# Proximity interactome of human TLK1 by BioID in AD-293 cells

Tousled-like kinase 1 (TLK1) is a paralog of TLK2, and both regulate chromatin assembly during DNA replication, partly by phosphorylating the ASF1 histone chaperones. Wild-type TLK1 fused to the biotin ligase BirA* was expressed transiently in AD-293 cells supplied with biotin. Biotinylated neighbours were captured on streptavidin and compared with pull-downs from cells expressing BirA* alone.

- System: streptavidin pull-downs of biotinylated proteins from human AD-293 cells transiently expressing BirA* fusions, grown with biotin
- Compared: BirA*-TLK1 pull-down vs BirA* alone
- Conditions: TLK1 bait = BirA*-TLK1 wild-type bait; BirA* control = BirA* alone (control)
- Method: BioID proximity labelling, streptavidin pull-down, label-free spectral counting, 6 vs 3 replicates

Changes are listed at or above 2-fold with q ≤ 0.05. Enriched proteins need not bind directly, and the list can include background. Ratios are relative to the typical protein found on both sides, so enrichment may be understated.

Of 4687 proteins tested, 15 were enriched.

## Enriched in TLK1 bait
gene_name	accession	fold	replicates_agreeing	q
TLK2	Q86UE8	130x	6/6	0.02
ZNF318	Q5VUA4	43x	6/6	0.03

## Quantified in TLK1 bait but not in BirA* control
gene	protein_id	replicates_detected
TLK1	Q9UKI8	6/6
DVL1	O14640	6/6
EMSY	Q7Z589	6/6
YEATS2	Q9ULM3	6/6
KNL1	Q8NG31	6/6
MYBL2	P10244	6/6
DYNLL1	P63167	6/6
NFAT5	O94916	6/6
POLR3C	Q9BUI4	6/6
NFRKB	Q6P4R8	6/6
ECH1	Q13011	6/6
ASF1A	Q9Y294	6/6
HIRA	P54198	6/6

TLK2 is strongly enriched near TLK1, in line with the two kinases forming hetero-oligomers. Other proteins found near TLK1 include ASF1A, ZNF318, YEATS2, DYNLL1, MYBL2 and EMSY, several of which also lie near TLK2. The set of enriched proteins is small, so proteins with weaker or more transient proximity may have been missed.